## gamma-Glutamylcysteine

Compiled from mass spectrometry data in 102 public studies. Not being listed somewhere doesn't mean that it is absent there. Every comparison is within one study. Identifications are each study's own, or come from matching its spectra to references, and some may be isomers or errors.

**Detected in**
  liver (Mus musculus) [13 studies]
  kidney (Mus musculus) [5 studies]
  spleen (Mus musculus) [4 studies]
  blood plasma (Homo sapiens) [3 studies]
  lung (Mus musculus) [3 studies]
  cultured cells (Escherichia coli) [2 studies]
  HEK293T cells (Homo sapiens) [2 studies]
  MDA-MB-231 cells (Homo sapiens) [2 studies]
  blood serum (Homo sapiens) [2 studies]
  red blood cells (Homo sapiens) [2 studies]
  U2OS cells (Homo sapiens) [2 studies]
  A375 cells (Homo sapiens) [2 studies]
  brain (Mus musculus) [2 studies]
  heart (Mus musculus) [2 studies]
  bone marrow-derived macrophages (Mus musculus) [2 studies]
  gastrocnemius muscle (Mus musculus) [2 studies]
  liver (Rattus norvegicus) [2 studies]
  eggs (Aedes albopictus) [1 study]
  edible part (Allium cepa) [1 study]
  edible part (Allium sativum) [1 study]
  cultured cells (Ampelomyces sp.) [1 study]
  whole plant (Arabidopsis thaliana) [1 study]
  merozoites (Babesia divergens) [1 study]
  skeletal muscle (Bos taurus) [1 study]
  whole animal (Caenorhabditis elegans) [1 study]
  L1 larva (Caenorhabditis elegans) [1 study]
  edible part (Capsicum annuum) [1 study]
  mixed tissues (Carica papaya) [1 study]
  edible part (Cicer arietinum) [1 study]
  liver (Homo sapiens) [1 study]
  keratinocytes (Homo sapiens) [1 study]
  melanoma cells (Homo sapiens) [1 study]
  BeWo cells (Homo sapiens) [1 study]
  induced neurons (Homo sapiens) [1 study]
  pluripotent stem cells (Homo sapiens) [1 study]
  MCF7 cells (Homo sapiens) [1 study]
  NCI/ADR-RES cells (Homo sapiens) [1 study]
  HK-2 cells (Homo sapiens) [1 study]
  786-O cells (Homo sapiens) [1 study]
  786-M1A cells (Homo sapiens) [1 study]
  786-M2A cells (Homo sapiens) [1 study]
  fallopian tube epithelial cells (Homo sapiens) [1 study]
  UOK262 cells (Homo sapiens) [1 study]
  left ventricle (Homo sapiens) [1 study]
  A549 cells (Homo sapiens) [1 study]
  A549 cells (Homo sapiens with Rickettsia parkeri) [1 study]
  prostate tumor xenograft (Homo sapiens with Mus musculus) [1 study]
  multiple myeloma cells (Homo sapiens) [1 study]
  feces (Homo sapiens) [1 study]
  JHOC-5 cells (Homo sapiens) [1 study]
  MDA-MB-453 cells (Homo sapiens) [1 study]
  lymphoblastoid cells (Homo sapiens) [1 study]
  blood (Homo sapiens) [1 study]
  A375-VR cells (Homo sapiens) [1 study]
  red blood cells (Homo sapiens with Babesia divergens) [1 study]
  IMR-90 cells (Homo sapiens) [1 study]
  clear cell renal cell carcinoma (Homo sapiens) [1 study]
  kidney (Homo sapiens) [1 study]
  pancreas (Homo sapiens) [1 study]
  143B cells (Homo sapiens) [1 study]
  143B cells (Homo sapiens with Saccharomyces cerevisiae) [1 study]
  whole plant (Leonurus japonicus) [1 study]
  HY19636 cells (Mus musculus) [1 study]
  small intestinal content (Mus musculus) [1 study]
  NIH-3T3 cells (Mus musculus) [1 study]
  cecal contents (Mus musculus) [1 study]
  cecal contents (Mus musculus with Clostridioides difficile) [1 study]
  small intestine contents (Mus musculus) [1 study]
  blood plasma (Mus musculus) [1 study]
  CD4+ T cells (Mus musculus) [1 study]
  peritoneal macrophages (Mus musculus) [1 study]
  red blood cells (Mus musculus) [1 study]
  duodenum (Mus musculus) [1 study]
  colon (Mus musculus) [1 study]
  skeletal muscle (tibialis anterior) (Mus musculus) [1 study]
  4T1 cells (Mus musculus) [1 study]
  intestinal epithelial cells (Mus musculus) [1 study]
  Fh1fl/fl cells (Mus musculus) [1 study]
  Fh1-/- cells (Mus musculus) [1 study]
  kidney epithelial cells (Mus musculus) [1 study]
  mesenchymal stem cells (Mus musculus) [1 study]
  spleen B cells (Mus musculus) [1 study]
  CD8+ T cells (Mus musculus) [1 study]
  spleen and lymph node CD8+ T cells (Mus musculus) [1 study]
  embryonic fibroblasts (Mus musculus) [1 study]
  hippocampus (Mus musculus) [1 study]
  cultured kidney cells (Mus musculus) [1 study]
  colon mucosa (Mus musculus) [1 study]
  CAR-T cells (Mus musculus) [1 study]
  CD8 CAR-T cells (Mus musculus) [1 study]
  bladder (Mus musculus) [1 study]
  pancreas (Mus musculus) [1 study]
  thymus (Mus musculus) [1 study]
  tongue (Mus musculus) [1 study]
  quadriceps muscle (Mus musculus) [1 study]
  microglia (Mus musculus) [1 study]
  proximal small intestine contents (Mus musculus) [1 study]
  mid small intestine contents (Mus musculus) [1 study]
  bone marrow-derived macrophages (Mus musculus with Escherichia coli) [1 study]
  Pfa1 cells (Mus musculus) [1 study]
  small intestine (Mus musculus) [1 study]
  small cell lung cancer cells (Mus musculus) [1 study]
  T cells (Mus musculus) [1 study]
  skeletal muscle (Mus musculus) [1 study]
  edible part (Phaseolus vulgaris) [1 study]
  whole plant tissues (Physcomitrium patens) [1 study]
  infected red blood cells (Plasmodium falciparum with Homo sapiens) [1 study]
  cerebral cortex (Rattus norvegicus) [1 study]
  cultured cells (Saccharomyces cerevisiae) [1 study]
  fruit core (Solanum lycopersicum) [1 study]
  fruit mesocarp (Solanum lycopersicum) [1 study]
  fruit placenta (Solanum lycopersicum) [1 study]
  seed (Solanum lycopersicum) [1 study]
  edible part (Spinacia oleracea) [1 study]
  grain (Triticum aestivum) [1 study]
  plant tissue (Vernicia fordii) [1 study]
  kernel (Zea mays) [1 study]
  several tissues (Zea mays) [1 study]
  feces (microbial community with Homo sapiens) [1 study]

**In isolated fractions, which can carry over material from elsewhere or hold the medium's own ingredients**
  culture medium (Homo sapiens) [1 study]
  heart interstitial fluid, interstitial fluid (Mus musculus) [1 study]
  kidney interstitial fluid, interstitial fluid (Mus musculus) [1 study]
  liver interstitial fluid, interstitial fluid (Mus musculus) [1 study]
  lung interstitial fluid, interstitial fluid (Mus musculus) [1 study]
  mesenchymal stem cells, cytosol (Mus musculus) [1 study]
  mesenchymal stem cells, mitochondria (Mus musculus) [1 study]

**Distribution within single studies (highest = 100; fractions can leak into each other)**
  Mus musculus: kidney 100, liver 35, lung 9, heart 7
  Homo sapiens: HK-2 cells 100, 786-O cells 58, 786-M1A cells 35, 786-M2A cells 29

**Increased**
  human A375 melanoma cells; ranolazine vs no ranolazine in vemurafenib-resistant cells: 3.9x (n=4)
  bone marrow-derived macrophages differentiated in culture from mice; heat-killed E. coli (18 h) vs untreated, wild type: 1.9x (n=3)
  bone marrow-derived macrophages from mice; killed Citrobacter rodentium (4 h) vs untreated: 3x (n=4)
  bone marrow-derived macrophages from mice; killed Listeria innocua (4 h) vs untreated: 3.5x (n=4)
  CD4+ T cells isolated from spleens of Fbxo7 LacZ mice and activated in culture with anti-CD3 and anti-CD28; Fbxo7 LacZ/LacZ mutant vs wild type, both activated for 48 h: 2.4x (n=6)
  cecal contents of adult C57BL/6 mice; streptomycin treatment vs untreated: quantified only in Cecum streptomycin (n=4)
  trophozoite-stage Plasmodium falciparum 3D7 parasites in cultured human red blood cells; MMV000073 vs DMSO: 1.9x (n=4)
  trophozoite-stage Plasmodium falciparum 3D7 parasites in cultured human red blood cells; MMV397264 vs DMSO: 1.7x (n=4)
  mouse embryonic fibroblasts; Pten knockout vs wild type: 4.3x (n=3)
  P. falciparum 3D7-infected human erythrocyte cultures; indolmycin vs untreated, 88 h after drug administration (second cycle, 44 hpi): 2.3x (n=3)
  Fh1 floxed mouse kidney epithelial cells expressing Cas9; Fh1 knockout vs Fh1 floxed, both with Cas9 only: 3x (n=3)
  Fh1 floxed mouse kidney epithelial cells expressing Cas9; Fh1 knockout vs Fh1 floxed, both with Cas9 only: 17x (n=3)
  liver of aged mice vs liver of aged C57BL/6 mice; Berkeley sickle cell model vs wild type: 1.7x (n=8)
  human NCI/ADR-RES cancer cells; MITOx30 (25 µM, 12 h) vs vehicle: 3.8x (n=4)
  human A+ erythrocyte cultures (pellets); Babesia divergens infection vs uninfected: quantified only in Infected RBC (n=3)
  small intestine of adult mice; cysteine-rich diet vs purified control diet: 3.9x (n=7)
  spleen of mice; 7 Gy irradiation vs not irradiated, both saline-infused: 1.9x (n=4)
  spleen of mice; 8 Gy irradiation vs not irradiated, both saline-infused: 2.1x (n=4)
  spleen of mice; 9 Gy irradiation vs not irradiated, both saline-infused: 1.8x (n=4)
  spleen of mice; 7 Gy irradiation vs not irradiated, both iron-infused: 1.6x (n=5)
  spleen of aged C57BL/6 mice; Berkeley sickle cell disease model vs wild type: 4.8x (n=8)
  spleen of aged C57BL/6 mice; HbbTh3/+ beta-thalassemia model vs wild type: 3.1x (n=9)
  CD3/CD28-activated OT-1 T cells from mouse splenocytes; E8I-Cre ATF4 transgene expression vs no-Cre control: 2.4x (n=4)
  human U2OS osteosarcoma cells with AP20187-dimerizable PERK; AP20187 8 h vs vehicle, wild-type ATF4: 1.8x (n=3)
  human U2OS osteosarcoma cells with AP20187-dimerizable PERK; AP20187 24 h vs vehicle, wild-type ATF4: 1.8x (n=3)

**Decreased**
  human 143B osteosarcoma cells; antimycin and myxothiazol (24 h) vs ethanol vehicle, in wild-type cells: 2.4x (n=3)
  mouse 4T1 breast cancer cells; 4T1-SkM subline vs parental 4T1: 1.9x (n=3)
  human 786-M1A clear cell renal carcinoma metastatic cells cultured in Plasmax with 2.5% FBS vs human HK2 renal proximal tubule epithelial cells cultured in Plasmax with 2.5% FBS; 786-M1A ccRCC cells vs HK2 renal epithelial cells: 1.8x (n=12)
  human 786-M2A clear cell renal carcinoma metastatic cells cultured in Plasmax with 2.5% FBS vs human HK2 renal proximal tubule epithelial cells cultured in Plasmax with 2.5% FBS; 786-M2A ccRCC cells vs HK2 renal epithelial cells: 2.5x (n=12)
  cecal content of cefoperazone-treated adult C57BL/6 mice; 30 h after C. difficile challenge vs before challenge: 4.3x (n=7)
  luminal contents of the distal small intestine of C57BL/6 mice; amoxicillin vs vehicle: 2.4x (n=6)
  stool of people with primary Clostridioides difficile infection; week 4 vs week 1 after diagnosis: 1.9x (n=36)
  human HCT-116 colorectal cancer cells, aqueous-phase metabolite extract; hypoxia (2% O2) vs normoxia (21% O2): 2.5x (n=10)
  human HCT-116 colorectal cancer cells, aqueous-phase metabolite extract; anoxia (0.1% O2) vs normoxia (21% O2): 5.6x (n=10)
  human HCT-116 colorectal cancer cells, aqueous-phase metabolite extract; anoxia (0.1% O2) vs hypoxia (2% O2): 1.9x (n=10)
  human JHOC5 ovarian cancer cells with doxycycline-inducible FDX2 knockout; FDX2 loss (doxycycline withdrawal for 5 days) vs FDX2 expressed (with doxycycline): 1.8x (n=4)
  kidneys of newborn (P0) mice; nephron progenitor Tsc1 knockout vs wild type, both vehicle: 1.9x (n=7)
  small cell lung cancer cells derived from Rb1/Trp53 floxed (RP) mouse tumours; ASCL1-high neuroendocrine floaters vs ASCL1-low non-neuroendocrine stickers: 26x (n=10)

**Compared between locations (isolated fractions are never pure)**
  Mus musculus; kidney vs heart: 10x higher (n=8)
  Mus musculus; liver vs heart: 4x higher (n=8)